**Neurospora crassa Mito ribosomal protein S16 (NCU06272)**

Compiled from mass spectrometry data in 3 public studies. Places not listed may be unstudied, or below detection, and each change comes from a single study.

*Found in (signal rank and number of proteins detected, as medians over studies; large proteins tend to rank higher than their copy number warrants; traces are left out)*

• mycelium; rank 450 of 3600 (1 study)
• cultured cells; rank 560 of 3200 (2 studies, 360 to 770)
• conidia; rank 630 of 3600 (1 study)